# Macaca fascicularis Fumarate hydratase, mitochondrial (FH)

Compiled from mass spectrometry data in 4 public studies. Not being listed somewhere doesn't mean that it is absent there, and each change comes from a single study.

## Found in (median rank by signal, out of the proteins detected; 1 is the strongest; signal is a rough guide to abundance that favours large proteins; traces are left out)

- liver [rank 230 of 4300 (1 study)]
- sperm [rank 140 of 1500 (1 study)]
- cerebral cortex [rank 420 of 5300 (1 study)]
- spinal cord [rank 570 of 5200 (1 study)]

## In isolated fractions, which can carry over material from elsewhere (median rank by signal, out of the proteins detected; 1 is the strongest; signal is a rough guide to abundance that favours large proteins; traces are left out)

- cerebral cortex, synaptosomes [rank 130 of 7900 (1 study)]